Title: Gasterosteus aculeatus G3PGL7 (F5/8 type C domain-containing protein)

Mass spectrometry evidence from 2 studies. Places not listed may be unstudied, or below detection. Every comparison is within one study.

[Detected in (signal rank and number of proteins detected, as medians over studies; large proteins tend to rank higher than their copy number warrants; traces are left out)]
body cavity fluid (Gasterosteus aculeatus with Schistocephalus solidus)	rank 24 of 180 (1 study)
body cavity fluid	rank 73 of 150 (1 study)
gill	rank 650 of 1200 (1 study)